Phosphotransferases/inositol or phosphatidylinositol kinase (TRA1B) in Arabidopsis thaliana

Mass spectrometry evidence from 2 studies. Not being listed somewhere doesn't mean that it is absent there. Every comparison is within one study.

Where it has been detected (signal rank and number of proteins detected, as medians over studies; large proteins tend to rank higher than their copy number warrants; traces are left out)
- seed | rank 4700 of 7800 (1 study)

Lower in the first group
- seeds of Arabidopsis thaliana accession Cvi-0 vs seeds of Arabidopsis thaliana accession Col-0; Cvi-0 vs Col-0, imbibed seeds, monosomal fraction: 2.9-fold (n=3)
- seeds of Arabidopsis thaliana accession Cvi-0 vs seeds of Arabidopsis thaliana accession Col-0; Cvi-0 vs Col-0, imbibed seeds, polysomal fraction: 3.6-fold (n=3)